Title: TG 16:1_34:4

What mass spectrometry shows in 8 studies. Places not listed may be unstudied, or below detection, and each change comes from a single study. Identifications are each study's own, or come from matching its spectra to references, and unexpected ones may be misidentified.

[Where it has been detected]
- blood plasma (Homo sapiens) | 3 studies
- liver (Mus musculus) | 2 studies
- blood serum (Homo sapiens) | 1 study
- umbilical cord blood plasma (Homo sapiens) | 1 study
- liver tumor (Mus musculus) | 1 study

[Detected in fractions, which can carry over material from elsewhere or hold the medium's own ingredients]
- SH-SY5Y cells, endolysosomes (Homo sapiens) | 1 study

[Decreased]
- chronic 10% CCl4 vs olive oil control [liver of adult male mice]: 1.6× (n=6)